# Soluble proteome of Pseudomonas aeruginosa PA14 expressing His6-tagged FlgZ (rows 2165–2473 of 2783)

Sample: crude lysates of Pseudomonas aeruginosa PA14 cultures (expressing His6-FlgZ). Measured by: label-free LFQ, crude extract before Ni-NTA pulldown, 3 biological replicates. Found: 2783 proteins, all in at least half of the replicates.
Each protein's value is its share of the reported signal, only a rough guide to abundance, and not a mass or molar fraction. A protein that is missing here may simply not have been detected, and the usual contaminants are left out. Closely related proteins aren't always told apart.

Id,Protein name,Amount (ppm)
PA14_63240,Putative transcriptional regulator,8.3
PA14_13580,Quaternary amine transport ATP-binding protein,8.3
PA14_72400,N-acetylmuramoyl-L-alanine amidase,8.2
PA14_71560,,8.1
PA14_21290,Putative membrane fusion protein,8.1
PA14_44160,Putative ATP-NAD kinase,8.1
PA14_32880,Methyltransferase domain-containing protein,8.1
PA14_37940,,8.1
PA14_57870,Intermembrane phospholipid transport system permease protein MlaE,8.1
PA14_05440,Uncharacterized protein,8.1
PA14_03190,DUF2875 domain-containing protein,8.1
lgt,Phosphatidylglycerol--prolipoprotein diacylglyceryl transferase,8.1
PA14_66630,,8
PA14_51730,,8
PA14_70690,,8
PA14_48020,Delta(1)-pyrroline-2-carboxylate/Delta(1)-piperideine-2-carboxylate reductase,8
PA14_53200,DUF2059 domain-containing protein,8
PA14_06650,,7.9
PA14_07810,DUF3530 family protein,7.9
PA14_43350,,7.9
rpsI,Small ribosomal subunit protein uS9,7.9
PA14_29710,PepSY domain-containing protein,7.9
PA14_63010,,7.9
PA14_27200,Protein-arginine rhamnosyltransferase,7.9
PA14_01040,Putative secretion protein,7.8
PA14_33440,"Putative transcriptional regulator, LysR family",7.8
PA14_47080,Putative transcriptional regulator,7.8
PA14_70710,,7.7
PA14_02060,Putative outer membrane protein,7.7
PA14_50130,,7.7
PA14_35250,"Putative transcriptional regulator, LysR family",7.7
PA14_06930,Putative glutamine amidotransferase,7.7
PA14_13320,,7.7
PA14_54810,"L,D-TPase catalytic domain-containing protein",7.7
PA14_57170,histidine kinase,7.6
PA14_65160,Putative membrane protein,7.6
PA14_01540,Lipoprotein,7.6
PA14_69200,,7.6
PA14_03770,,7.6
PA14_35820,,7.5
PA14_16480,,7.5
PA14_69280,UPF0178 protein PA14_69280,7.5
PA14_05380,,7.5
PA14_27390,Putative dioxygenase,7.4
PA14_44710,,7.4
PA14_22990,,7.4
PA14_03950,,7.4
PA14_69850,,7.3
PA14_03700,,7.3
plsX,Phosphate acyltransferase,7.3
PA14_64500,Putative transcriptional regulator,7.3
PA14_63580,,7.3
PA14_31780,"Putative transcriptional regulator, LysR family",7.3
PA14_09950,Putative oxidoreductase,7.3
PA14_61680,,7.2
PA14_55780,histidine kinase,7.2
PA14_33450,,7.2
PA14_38680,"Putative transcriptional regulator, LysR family",7.2
PA14_32580,Probable two-component response regulator,7.2
PA14_39470,Uncharacterized protein,7.2
PA14_21130,Putative outer membrane lipoprotein,7.1
PA14_24080,,7.1
PA14_12980,Possible membrane protein,7.1
PA14_44760,Putative xanthine dehydrogenase accessory factor X,7.1
rplN,Large ribosomal subunit protein uL14,7.1
PA14_66490,,7.1
PA14_27550,histidine kinase,7
PA14_57690,Z-ring associated protein G,7
PA14_41110,Putative solute-binding protein,7
rplL,Large ribosomal subunit protein bL12,6.9
PA14_50020,Peptidase C39 domain-containing protein,6.9
PA14_56880,Putative membrane fusion protein,6.9
PA14_72880,,6.9
PA14_51220,Probable glycosyl transferase,6.8
PA14_07450,Fido domain-containing protein,6.8
PA14_54130,Probable transcriptional regulator,6.8
PA14_69925,,6.8
PA14_10620,,6.8
PA14_26460,,6.8
ccmE,Cytochrome c-type biogenesis protein CcmE,6.8
ureD,Urease accessory protein UreD,6.8
PA14_41820,,6.7
PA14_26610,Anti-sigma factor SbrR,6.7
PA14_52020,DUF2066 domain-containing protein,6.7
PA14_50830,Beta-agarase,6.7
PA14_00300,,6.7
PA14_56090,Transmembrane protein,6.6
PA14_38250,,6.6
cysZ,Sulfate transporter CysZ,6.6
PA14_26600,"Putative sigma-70 factor, ECF subfamily",6.6
PA14_06670,,6.6
PA14_01750,Putative hydrolase,6.5
PA14_08640,SPOR domain-containing protein,6.5
PA14_67040,Putative glutamine transport system permease protein GlnP,6.5
trhO,tRNA uridine(34) hydroxylase,6.5
PA14_38580,Putative H+/gluconate symporter,6.5
PA14_29830,Putative methyltransferase,6.5
PA14_58130,,6.5
PA14_62640,ER-bound oxygenase mpaB/mpaB'/Rubber oxygenase catalytic domain-containing protein,6.4
PA14_06980,Putative dehydrogenase,6.4
PA14_06030,Putative 1-acyl-sn-glycerol-3-phosphate acyltransferase,6.4
gbcA,Glycine betaine monooxygenase oxygenase subunit,6.4
PA14_71750,"Putative transcriptional regulator, LysR family",6.4
PA14_64480,,6.4
PA14_18200,"Putative transcriptional regulator, LysR family",6.4
PA14_71260,"Putative oxidoreductase, FMN-binding",6.3
PA14_54420,,6.3
PA14_22410,N-acetyltransferase,6.2
PA14_44100,Uncharacterized protein,6.2
PA14_67030,"Putative amino acid ABC transporter, ATP-binding protein",6.2
PA14_34510,,6.2
PA14_52460,,6.2
PA14_43670,Sensory/regulatory protein RpfC,6.2
PA14_23130,diguanylate cyclase,6.2
PA14_37200,ATPase,6.2
PA14_71700,"Putative acetyltransferase, GNAT family",6.2
PA14_49070,CoA transferase,6.2
PA14_40790,Putative transcriptional regulator,6.1
PA14_47800,,6.1
PA14_48520,,6.1
PA14_10340,,6.1
PA14_09930,Putative exonuclease III,6.1
argP,HTH-type transcriptional regulator ArgP,6.1
PA14_12670,Possible nuclease or phosphatase,6.1
PA14_34230,Putative ATPase,6.1
PA14_60790,"Putative ABC transporter, ATP-binding protein",6.1
PA14_16200,phospholipase D,6
PA14_39690,,6
PA14_64170,Zinc finger/thioredoxin putative domain-containing protein,6
PA14_00780,Putative carbonic anhydrases,6
PA14_67270,,6
PA14_49160,,6
PA14_45090,N-methyl-d-aspartate receptor nmdar2c subunit,6
PA14_69030,Cell division protein ZapA,6
PA14_50360,,6
PA14_07500,cyclic-guanylate-specific phosphodiesterase,5.9
PA14_47720,,5.9
PA14_09770,"Putative transcriptional regulator, AraC family",5.9
PA14_56600,ACP phosphodiesterase,5.9
PA14_49680,Probable transcriptional regulator,5.9
PA14_19670,"Putative transcriptional regulator, LysR family",5.9
PA14_09470,,5.9
PA14_20080,Putative membrane protein,5.9
PA14_03610,,5.9
cbiD,Cobalt-precorrin-5B C(1)-methyltransferase,5.8
PA14_31770,Putative oxidoreductase,5.8
PA14_13680,Putative short-chain dehydrogenase,5.8
PA14_48500,Putative transcriptional regulator,5.8
PA14_48650,,5.8
PA14_45560,,5.8
PA14_28810,DNA 3'-5' helicase,5.8
PA14_01430,Putative short chain dehydrogenase,5.8
PA14_31890,Putative RND efflux transporter,5.8
PA14_28895,Protein kinase domain-containing protein,5.7
PA14_13800,,5.7
PA14_70070,Dicarboxylate transport domain-containing protein,5.7
PA14_49170,,5.7
PA14_26270,Putative transcriptional regulator,5.7
PA14_24690,,5.7
PA14_17380,"Putative transcriptional regulator, LysR family",5.7
PA14_64900,Putative binding protein component of ABC transporter,5.6
PA14_56070,,5.6
PA14_39440,Cytochrome c domain-containing protein,5.6
speD,S-adenosylmethionine decarboxylase proenzyme,5.5
PA14_29820,Putative exported protein,5.5
PA14_70580,Putative signal transduction protein,5.5
PA14_06210,Putative transcriptional regulator,5.5
PA14_40390,,5.5
PA14_44620,Nucleoid-associated protein PA14_44620,5.5
PA14_09200,,5.5
PA14_41150,Putative permease of ABC transporter,5.4
PA14_43760,Transporter substrate-binding domain-containing protein,5.4
PA14_40150,Putative transcriptional regulator,5.4
PA14_11960,Phosphatidic acid phosphatase type 2/haloperoxidase domain-containing protein,5.4
PA14_58760,,5.3
PA14_22290,,5.3
rplV,Large ribosomal subunit protein uL22,5.3
PA14_60870,,5.3
PA14_27350,PABS domain-containing protein,5.3
PA14_28880,Uncharacterized protein,5.3
PA14_16450,,5.3
PA14_67790,Putative membrane-bound metallopeptidase,5.3
PA14_72600,Putative lipoprotein,5.2
PA14_52770,,5.2
PA14_06960,Putative oxidoreductase,5.2
aroK,Shikimate kinase,5.2
PA14_63410,Methyltransferase type 11 domain-containing protein,5.2
PA14_52920,Probable transcriptional regulator,5.2
PA14_24190,Putative 1-aminocyclopropane-1-carboxylate deaminase,5.2
PA14_70360,DUF4124 domain-containing protein,5.2
PA14_00925,OmpA-like domain-containing protein,5.2
PA14_57060,Peptide chain release factor RF-3,5.1
PA14_20450,,5.1
PA14_58660,,5.1
PA14_49760,,5.1
PA14_17610,,5.1
PA14_68620,Phosphatidic acid phosphatase type 2/haloperoxidase domain-containing protein,5.1
rpsR,Small ribosomal subunit protein bS18,5
PA14_16310,Putative MFS permease,5
PA14_49040,J domain-containing protein,5
PA14_48100,,5
PA14_22680,,4.9
PA14_07860,,4.9
rpsQ,Small ribosomal subunit protein uS17,4.9
PA14_23430,Putative heparinase,4.9
PA14_22050,,4.9
PA14_08540,Putative metallopeptidase,4.9
PA14_68680,,4.9
PA14_08450,Putative membrane protein,4.9
rpmB,Large ribosomal subunit protein bL28,4.8
PA14_31010,Putative cation efflux system protein,4.8
PA14_27780,,4.8
PA14_49150,Probable transcriptional regulator,4.8
PA14_63380,GrpB family protein,4.8
PA14_50980,,4.7
PA14_68920,"Putative transcriptional regulator, LysR family",4.7
PA14_42060,Putative transcriptional regulator,4.7
PA14_03070,,4.7
PA14_56890,Putative RND efflux transporter,4.7
PA14_00690,Putative metallo-beta-lactamase,4.7
PA14_33840,Putative transcriptional regulator,4.7
PA14_16330,WG repeat-containing protein,4.7
PA14_04160,Putatitve transcriptional regulator,4.7
PA14_72020,Glycosyltransferase,4.7
PA14_06660,,4.7
PA14_24370,Alpha/beta hydrolase,4.6
rpmD,Large ribosomal subunit protein uL30,4.6
PA14_11120,,4.6
PA14_58110,,4.6
PA14_19230,,4.6
PA14_60710,,4.6
PA14_03285,DUF3322 and DUF2220 domain-containing protein,4.6
PA14_67520,DUF3999 domain-containing protein,4.6
PA14_49900,Probable outer membrane protein,4.6
PA14_19630,,4.5
rpmI,Large ribosomal subunit protein bL35,4.5
PA14_71000,"Putative lycine betaine/L-proline ABC transporter, ATP-binding subunit",4.5
PA14_25060,F0F1-type ATP synthase subunit beta,4.5
PA14_24150,CN hydrolase domain-containing protein,4.5
PA14_14280,"Putative transcriptional regulator, LysR family",4.5
PA14_01160,Uncharacterized protein,4.5
PA14_57950,Ribosome hibernation promoting factor,4.5
PA14_39320,,4.5
PA14_36345,,4.5
PA14_11700,Zinc-dependent peptidase,4.5
PA14_11170,Class I SAM-dependent methyltransferase,4.5
PA14_22450,,4.5
PA14_00980,FHA domain-containing protein,4.5
PA14_36520,Hemerythrin-like domain-containing protein,4.5
PA14_44050,,4.4
PA14_58720,Pilus assembly protein,4.4
PA14_21710,Putative acetyltransferase,4.4
PA14_27675,Uncharacterized protein,4.4
PA14_43480,"Putative transcriptional regulator, GntR family",4.4
PA14_34250,Putative glycerophosphoryl diester phosphodiesterase,4.3
PA14_67370,"Putative ABC-type phosphate/phosphonate transport system, periplasmic component",4.3
PA14_46750,Exo-alpha-sialidase,4.3
PA14_62810,,4.3
PA14_47760,,4.3
PA14_23350,,4.3
PA14_16560,Putative lipoprotein,4.3
PA14_38200,,4.2
PA14_44970,,4.2
PA14_25730,,4.2
coaD,Phosphopantetheine adenylyltransferase,4.2
PA14_43180,Putative short-chain dehydrogenase,4.2
PA14_66350,Putative acyl-CoA dehydrogenase,4.2
PA14_20740,,4.2
PA14_22330,Putative glycine betaine-binding protein,4.2
PA14_54090,Possible ATPase,4.2
PA14_24790,,4.1
PA14_13000,Probable transcriptional regulator,4.1
PA14_16180,Flotillin family protein,4.1
PA14_16820,Putative efflux transmembrane protein,4.1
PA14_00900,Type VI secretion system-associated protein TagF,4.1
PA14_56870,DUF1513 domain-containing protein,4.1
PA14_00070,"D,D-heptose 1,7-bisphosphate phosphatase",4.1
PA14_22440,,4.1
PA14_15680,,4.1
PA14_11490,TIGR02281 family clan AA aspartic protease,4.1
PA14_28590,,4
PA14_54010,Probable transcriptional regulator,4
bioB,Biotin synthase,4
PA14_62530,,4
PA14_34050,Type VI secretion system contractile sheath large subunit,4
PA14_46810,"Putative sigma-70 factor, ECF subfamily",4
PA14_50600,Probable transcriptional regulator,4
PA14_53720,Probable transcriptional regulator,4
PA14_69570,,4
PA14_19430,acetyl-CoA C-acyltransferase,4
PA14_17790,Putative LysR-family transcriptional regulator,4
rplJ,Large ribosomal subunit protein uL10,4
PA14_34070,Type VI secretion system contractile sheath small subunit,4
PA14_03630,"Putative transcriptional regulator, ArsR family",3.9
PA14_47120,Carboxypeptidase regulatory-like domain-containing protein,3.9
PA14_49270,,3.9
PA14_00080,Cytochrome c domain-containing protein,3.9
PA14_45380,,3.9
PA14_42250,,3.9
PA14_14300,Putative zinc-binding oxidoreductase,3.8
PA14_37260,,3.8
PA14_28320,"Putative transcriptional regulator, TetR family",3.8
PA14_31750,Putative acyltransferase,3.8
PA14_67970,Putative dehydrogenase,3.8
PA14_35430,,3.8
PA14_11630,histidine kinase,3.7
PA14_26310,Putative short-chain dehydrogenase,3.7
PA14_25820,Putative lipoprotein,3.7
xerC,Tyrosine recombinase XerC,3.7